Title: Organic acids, fatty acids and bile acids in serum of multiparous Simmental dairy cows on day 14, control feed

Serum came from early-lactation Simmental cows that had calved more than once. The cows were on the moderate-grain phase of the trial and received feed without additive. Carboxylic acids, free fatty acids, bile acids and a few other anions were measured with a targeted kit by negative-mode LC-MS/MS.

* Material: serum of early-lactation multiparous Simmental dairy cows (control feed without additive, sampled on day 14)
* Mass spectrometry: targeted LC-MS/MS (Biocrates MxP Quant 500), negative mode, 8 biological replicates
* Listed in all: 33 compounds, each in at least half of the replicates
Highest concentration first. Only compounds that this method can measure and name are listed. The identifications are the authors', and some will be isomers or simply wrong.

1. Lactic acid
2. FA 16:0
3. FA 18:0
4. FA 14:0
5. FA 18:1
6. FA 18:2
7. FA 12:0
8. Hippuric acid
9. p-Cresol sulfate
10. Cholic acid
11. Glycocholic acid
12. Taurocholic acid
13. Succinic acid
14. Glycodeoxycholic acid
15. Aconitic acid
16. Taurodeoxycholic acid
17. Indoxyl sulfate
18. DHEA sulfate
19. FA 20:1
20. FA 20:3
21. Glycochenodeoxycholic acid
22. Hydroxyglutaric acid
23. EPA
24. Arachidonic acid
25. Taurochenodeoxycholic acid
26. FA 20:2
27. DCA 12:0
28. DHA
29. Chenodeoxycholic acid
30. Glycolithocholic acid
31. Taurolithocholic acid
32. Abscisic acid
33. Glycolithocholic acid sulfate

Lactate and the saturated fatty acids palmitate and stearate dominate. Hippuric acid is prominent, as is typical of ruminants, because it forms from benzoic acid derived from plant phenolics. Among the bile acids, cholic acid and its glycine and taurine conjugates are the most abundant. Abscisic acid is a plant hormone taken in with forage.